== Drosophila melanogaster CG8547, isoform C (CG8547) ==

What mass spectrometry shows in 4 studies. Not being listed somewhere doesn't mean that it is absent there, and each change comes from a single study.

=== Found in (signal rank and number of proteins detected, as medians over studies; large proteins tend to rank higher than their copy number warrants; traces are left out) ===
* female reproductive tract | rank 240 of 1700 (1 study)
* head | rank 890 of 5300 (1 study)
* whole body | rank 910 of 3100 (1 study)

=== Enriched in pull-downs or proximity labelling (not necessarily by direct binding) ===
* NeutrAvidin pull-downs of biotinylated proteins from fat body of Drosophila melanogaster larvae 6 h after wing imaginal disc ablation | cytosolic V5-TurboID vs lacZ without TurboID | 9.1× (n=3)
* NeutrAvidin pull-downs of biotinylated proteins from fat body of Drosophila melanogaster larvae 0 h after wing imaginal disc ablation | cytosolic V5-TurboID vs lacZ without TurboID | 13× (n=3)
* NeutrAvidin pull-downs of biotinylated proteins from fat body of non-ablated Drosophila melanogaster larvae, sampled at the 0 h time point | cytosolic V5-TurboID vs lacZ without TurboID | 23× (n=3)